Nipped-B protein (SCC2-2), Xenopus laevis

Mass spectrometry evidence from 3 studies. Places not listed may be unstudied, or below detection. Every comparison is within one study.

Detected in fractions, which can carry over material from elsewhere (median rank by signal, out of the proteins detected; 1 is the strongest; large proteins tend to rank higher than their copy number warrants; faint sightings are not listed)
  egg extract, chromatin — no. 280 of 1100 (1 study)

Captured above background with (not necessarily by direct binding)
  DNA beads vs control — DNA-bead pull-downs from Xenopus laevis egg extract — 27x (n=4)

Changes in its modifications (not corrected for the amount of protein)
  S312 phosphorylation (Q1XG43): Gwl depletion vs control antibody, at germinal vesicle breakdown — progesterone-matured Xenopus laevis oocytes injected with HA-TRIM21 mRNA — 9.6x higher (n=5)
  T1001 phosphorylation (Q1XG43): Gwl depletion vs control antibody, 4 h after germinal vesicle breakdown — progesterone-matured Xenopus laevis oocytes injected with HA-TRIM21 mRNA — quantified only in control GVBD+4h (n=5)